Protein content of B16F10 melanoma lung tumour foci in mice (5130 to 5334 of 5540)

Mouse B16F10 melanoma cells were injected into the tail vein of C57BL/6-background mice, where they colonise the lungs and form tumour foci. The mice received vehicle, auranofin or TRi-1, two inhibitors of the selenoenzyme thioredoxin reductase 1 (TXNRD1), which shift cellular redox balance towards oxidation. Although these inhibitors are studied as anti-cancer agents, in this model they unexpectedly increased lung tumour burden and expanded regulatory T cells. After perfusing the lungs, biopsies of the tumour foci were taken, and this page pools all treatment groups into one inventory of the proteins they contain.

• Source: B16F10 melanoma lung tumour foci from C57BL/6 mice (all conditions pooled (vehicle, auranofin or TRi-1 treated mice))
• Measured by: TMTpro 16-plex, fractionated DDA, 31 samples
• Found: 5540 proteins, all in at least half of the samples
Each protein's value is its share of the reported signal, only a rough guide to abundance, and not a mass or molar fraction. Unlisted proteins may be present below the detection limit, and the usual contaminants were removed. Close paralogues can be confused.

rank	gene_name	protein	abundance (ppm)
5130	Bcap29	B-cell receptor-associated protein 29	2.8
5131	Znf428	Zinc finger protein 428	2.8
5132	Sestd1	SEC14 domain and spectrin repeat-containing protein 1	2.8
5133	Rab24	Ras-related protein Rab-24	2.8
5134	Hykk	Hydroxylysine kinase	2.8
5135	Prkcz	Protein kinase C zeta type	2.8
5136	Q8C5K5	Uncharacterized protein CXorf38 homolog	2.8
5137	Bag4	BAG family molecular chaperone regulator 4	2.8
5138	Capn6	Calpain-6	2.8
5139	Med1	Mediator of RNA polymerase II transcription subunit 1	2.8
5140	Pik3cb	Phosphatidylinositol 4,5-bisphosphate 3-kinase catalytic subunit beta isoform	2.7
5141	Haus4	HAUS augmin-like complex subunit 4	2.7
5142	Serpina3m	Serine protease inhibitor A3M	2.7
5143	Mcm3ap	Germinal-center associated nuclear protein	2.7
5144	Mrpl49	Large ribosomal subunit protein mL49	2.7
5145	Ctcf	Transcriptional repressor CTCF	2.7
5146	Prtn3	Myeloblastin	2.7
5147	Qtrt2	Queuine tRNA-ribosyltransferase accessory subunit 2	2.7
5148	Gtf2h2	General transcription factor IIH subunit 2	2.7
5149	Ostm1	Osteopetrosis-associated transmembrane protein 1	2.7
5150	Spice1	Spindle and centriole-associated protein 1	2.7
5151	Snx7	Sorting nexin-7	2.7
5152	Pter	N-acetyltaurine hydrolase	2.7
5153	Ptbp2	Polypyrimidine tract-binding protein 2	2.7
5154	Phc2	Polyhomeotic-like protein 2	2.7
5155	Aspn	Asporin	2.7
5156	Hif1an	Hypoxia-inducible factor 1-alpha inhibitor	2.7
5157	Jchain	Immunoglobulin J chain	2.6
5158	Pola1	DNA polymerase alpha catalytic subunit	2.6
5159	Fastkd2	FAST kinase domain-containing protein 2, mitochondrial	2.6
5160	Smg1	Serine/threonine-protein kinase SMG1	2.6
5161	Miga2	Mitoguardin 2	2.6
5162	Sin3b	Paired amphipathic helix protein Sin3b	2.6
5163	Pank4	4'-phosphopantetheine phosphatase	2.6
5164	Il1rn	Interleukin-1 receptor antagonist protein	2.6
5165	Klhl11	Kelch-like protein 11	2.6
5166	Coq8a	Atypical kinase COQ8A, mitochondrial	2.6
5167	Asap2	Arf-GAP with SH3 domain, ANK repeat and PH domain-containing protein 2	2.6
5168	Pgpep1	Pyroglutamyl-peptidase 1	2.6
5169	Nr3c1	Glucocorticoid receptor	2.6
5170	Camlg	Guided entry of tail-anchored proteins factor CAMLG	2.6
5171	Ephb4	Ephrin type-B receptor 4	2.6
5172	Dop1a	Protein DOP1A	2.6
5173	Sipa1l3	Signal-induced proliferation-associated 1-like protein 3	2.6
5174	Sbf2	Myotubularin-related protein 13	2.5
5175	Pex3	Peroxisomal biogenesis factor 3	2.5
5176	Fes	Tyrosine-protein kinase Fes/Fps	2.5
5177	Etnk1	Ethanolamine kinase 1	2.5
5178	Ap1m2	AP-1 complex subunit mu-2	2.5
5179	C2cd5	C2 domain-containing protein 5	2.5
5180	Slu7	Pre-mRNA-splicing factor SLU7	2.5
5181	Ggact	Gamma-glutamylaminecyclotransferase	2.5
5182	Timm22	Mitochondrial import inner membrane translocase subunit Tim22	2.5
5183	Itm2c	Integral membrane protein 2C	2.5
5184	Impact	Protein IMPACT	2.5
5185	Pacsin1	Protein kinase C and casein kinase substrate in neurons protein 1	2.5
5186	Zng1	Zinc-regulated GTPase metalloprotein activator 1	2.5
5187	Pan3	PAN2-PAN3 deadenylation complex subunit Pan3	2.5
5188	Cab39l	Calcium-binding protein 39-like	2.5
5189	Jmy	Junction-mediating and -regulatory protein	2.5
5190	Hscb	Iron-sulfur cluster co-chaperone protein HscB	2.5
5191	Bacc1	BPTF-associated chromatin complex component 1	2.5
5192	Gga2	ADP-ribosylation factor-binding protein GGA2	2.5
5193	Slc1a5	Neutral amino acid transporter B(0)	2.5
5194	Smg8	Nonsense-mediated mRNA decay factor SMG8	2.5
5195	C1galt1	Glycoprotein-N-acetylgalactosamine 3-beta-galactosyltransferase 1	2.5
5196	Gmeb1	Glucocorticoid modulatory element-binding protein 1	2.5
5197	Rsl24d1	Probable ribosome biogenesis protein RLP24	2.5
5198	Lrrc14	Leucine-rich repeat-containing protein 14	2.4
5199	Tango2	Transport and Golgi organization 2 homolog	2.4
5200	Nanp	N-acylneuraminate-9-phosphatase	2.4
5201	Nab1	NGFI-A-binding protein 1	2.4
5202	Mustn1	Musculoskeletal embryonic nuclear protein 1	2.4
5203	Rbks	Ribokinase	2.4
5204	Epb42	Protein 4.2	2.4
5205	Pias1/Pias2	E3 SUMO-protein ligase PIAS1	2.4
5206	Gon7	EKC/KEOPS complex subunit GON7	2.4
5207	Mapk8ip3	C-Jun-amino-terminal kinase-interacting protein 3	2.4
5208	Samd4b	Protein Smaug homolog 2	2.3
5209	Tg	Thyroglobulin	2.3
5210	Kntc1	Kinetochore-associated protein 1	2.3
5211	Cradd	Death domain-containing protein CRADD	2.3
5212	Entpd2	Ectonucleoside triphosphate diphosphohydrolase 2	2.3
5213	Tle3/Tle2/Tle1/…	Transducin-like enhancer protein 3	2.3
5214	Slc39a4	Zinc transporter ZIP4	2.3
5215	Isoc2b	Isochorismatase domain-containing protein 2B	2.3
5216	Vill	Villin-like protein	2.3
5217	Slc2a6	Solute carrier family 2, facilitated glucose transporter member 6	2.3
5218	Abcd1	ATP-binding cassette sub-family D member 1	2.3
5219	Rpf1	Ribosome production factor 1	2.3
5220	Rbbp5	Retinoblastoma-binding protein 5	2.3
5221	Zgpat	Zinc finger CCCH-type with G patch domain-containing protein	2.3
5222	Art4	Ecto-ADP-ribosyltransferase 4	2.3
5223	Ppp2r5b	Serine/threonine-protein phosphatase 2A 56 kDa regulatory subunit beta isoform	2.3
5224	Ndufaf7	Protein arginine methyltransferase NDUFAF7, mitochondrial	2.3
5225	Il1rap	Interleukin-1 receptor accessory protein	2.3
5226	Zwint	Outer kinetochore KNL1 complex subunit ZWINT	2.2
5227	Wwc2	Protein WWC2	2.2
5228	Ncor1	Nuclear receptor corepressor 1	2.2
5229	Mrps16	Small ribosomal subunit protein bS16m	2.2
5230	Cdk9	Cyclin-dependent kinase 9	2.2
5231	Lrp4	Low-density lipoprotein receptor-related protein 4	2.2
5232	Elp6	Elongator complex protein 6	2.2
5233	Zhx3	Zinc fingers and homeoboxes protein 3	2.2
5234	Sdhc	Succinate dehydrogenase cytochrome b560 subunit, mitochondrial	2.2
5235	Nol11	Nucleolar protein 11	2.2
5236	Hacl1	2-hydroxyacyl-CoA lyase 1	2.2
5237	Trmu	Mitochondrial tRNA-specific 2-thiouridylase 1	2.2
5238	Entpd4	Ectonucleoside triphosphate diphosphohydrolase 4	2.2
5239	Ergic2	Endoplasmic reticulum-Golgi intermediate compartment protein 2	2.2
5240	Ercc6l	DNA excision repair protein ERCC-6-like	2.2
5241	Coq7	NADPH-dependent 3-demethoxyubiquinone 3-hydroxylase, mitochondrial	2.2
5242	Bub1b	Mitotic checkpoint serine/threonine-protein kinase BUB1 beta	2.1
5243	Coq5	2-methoxy-6-polyprenyl-1,4-benzoquinol methylase, mitochondrial	2.1
5244	Glmn	Glomulin	2.1
5245	Nod1	Nucleotide-binding oligomerization domain-containing protein 1	2.1
5246	Mrrf	Ribosome-recycling factor, mitochondrial	2.1
5247	Ppp2r2d	Serine/threonine-protein phosphatase 2A 55 kDa regulatory subunit B delta isoform	2.1
5248	Mrpl3	Large ribosomal subunit protein uL3m	2.1
5249	Lox	Protein-lysine 6-oxidase	2.1
5250	Man1a1	Mannosyl-oligosaccharide 1,2-alpha-mannosidase IA	2.1
5251	Crym	Ketimine reductase mu-crystallin	2.1
5252	Stk11ip	Serine/threonine-protein kinase 11-interacting protein	2.1
5253	Exosc1	Exosome complex component CSL4	2.1
5254	Kdm3b	Lysine-specific demethylase 3B	2.1
5255	Elp4	Elongator complex protein 4	2.1
5256	Shroom4	Protein Shroom4	2.1
5257	Cd72	B-cell differentiation antigen CD72	2
5258	Arvcf	Splicing regulator ARVCF	2
5259	Fbxo28	F-box only protein 28	2
5260	Prkcq	Protein kinase C theta type	2
5261	Runx1	Runt-related transcription factor 1	2
5262	Bod1l	Biorientation of chromosomes in cell division protein 1-like 1	2
5263	Ten1	CST complex subunit TEN1	2
5264	Lmbrd2	G-protein coupled receptor-associated protein LMBRD2	2
5265	Psme4	Proteasome activator complex subunit 4	2
5266	Tcp11l2	T-complex protein 11-like protein 2	2
5267	Pigk	GPI-anchor transamidase	2
5268	Gnmt	Glycine N-methyltransferase	2
5269	Antxr1	Anthrax toxin receptor 1	2
5270	Rgs14	Regulator of G-protein signaling 14	2
5271	Sema7a	Semaphorin-7A	2
5272	Q3U6N9	UPF0488 protein C8orf33 homolog	2
5273	Amacr	Alpha-methylacyl-CoA racemase	1.9
5274	Pls1	Plastin-1	1.9
5275	Ormdl1	ORM1-like protein 1	1.9
5276	Anxa8	Annexin A8	1.9
5277	Camk1d	Calcium/calmodulin-dependent protein kinase type 1D	1.9
5278	Nfx1	Transcriptional repressor NF-X1	1.9
5279	Slc4a7	Sodium bicarbonate cotransporter 3	1.9
5280	Med14	Mediator of RNA polymerase II transcription subunit 14	1.9
5281	Q8C3W1	Uncharacterized protein C1orf198 homolog	1.9
5282	Kctd5	BTB/POZ domain-containing protein KCTD5	1.9
5283	Pirb	Paired immunoglobulin-like receptor B	1.9
5284	Dgkh	Diacylglycerol kinase eta	1.9
5285	Tuba8	Tubulin alpha-8 chain	1.9
5286	Sbno1/Sbno2	Protein strawberry notch homolog 1	1.9
5287	Gdpgp1	GDP-D-glucose phosphorylase 1	1.9
5288	Lmtk2	Serine/threonine-protein kinase LMTK2	1.9
5289	Atp11b	Phospholipid-transporting ATPase IF	1.9
5290	Map4k2	Mitogen-activated protein kinase kinase kinase kinase 2	1.9
5291	Slc25a40	Mitochondrial glutathione transporter SLC25A40	1.8
5292	Dgat1	Diacylglycerol O-acyltransferase 1	1.8
5293	Dalrd3	DALR anticodon-binding domain-containing protein 3	1.8
5294	Wwp2	NEDD4-like E3 ubiquitin-protein ligase WWP2	1.8
5295	Dipk2a	Divergent protein kinase domain 2A	1.8
5296	Surf2	Surfeit locus protein 2	1.8
5297	Gcfc2	Intron Large complex component GCFC2	1.8
5298	Matn4	Matrilin-4	1.8
5299	Arl6	ADP-ribosylation factor-like protein 6	1.8
5300	Usp34	Ubiquitin carboxyl-terminal hydrolase 34	1.8
5301	Nr4a3/Nr4a2	Nuclear receptor subfamily 4 group A member 3	1.7
5302	Rrp8	Ribosomal RNA-processing protein 8	1.7
5303	Ireb2	Iron-responsive element-binding protein 2	1.7
5304	Pde2a	cGMP-dependent 3',5'-cyclic phosphodiesterase	1.7
5305	Pip5k1a	Phosphatidylinositol 4-phosphate 5-kinase type-1 alpha	1.7
5306	Anapc16	Anaphase-promoting complex subunit 16	1.7
5307	Polr3e	DNA-directed RNA polymerase III subunit RPC5	1.7
5308	Smndc1	Survival of motor neuron-related-splicing factor 30	1.7
5309	Caskin2	Caskin-2	1.7
5310	Slc25a46	Mitochondrial outer membrane protein SLC25A46	1.7
5311	Ophn1	Oligophrenin-1	1.7
5312	F12	Coagulation factor XII	1.7
5313	Urb1	Nucleolar pre-ribosomal-associated protein 1	1.7
5314	Ccn1	CCN family member 1	1.6
5315	Med27	Mediator of RNA polymerase II transcription subunit 27	1.6
5316	Ccdc97	Coiled-coil domain-containing protein 97	1.6
5317	Rbm47	RNA-binding protein 47	1.6
5318	Txnip	Thioredoxin-interacting protein	1.6
5319	Slc9a1	Sodium/hydrogen exchanger 1	1.6
5320	Kif15	Kinesin-like protein KIF15	1.6
5321	Fem1b	Protein fem-1 homolog B	1.6
5322	Map3k1	Mitogen-activated protein kinase kinase kinase 1	1.6
5323	Ctsg	Cathepsin G	1.6
5324	Apba3	Amyloid-beta A4 precursor protein-binding family A member 3	1.6
5325	Prkar2b	cAMP-dependent protein kinase type II-beta regulatory subunit	1.6
5326	Smap1	Stromal membrane-associated protein 1	1.6
5327	Jmjd6	Bifunctional arginine demethylase and lysyl-hydroxylase JMJD6	1.6
5328	Znhit2	Zinc finger HIT domain-containing protein 2	1.6
5329	Padi4	Protein-arginine deiminase type-4	1.6
5330	Brat1	Integrator complex assembly factor BRAT1	1.6
5331	Csnk1e	Casein kinase I isoform epsilon	1.6
5332	Btk	Tyrosine-protein kinase BTK	1.5
5333	Aar2	Protein AAR2 homolog	1.5
5334	Morc3	MORC family CW-type zinc finger protein 3	1.5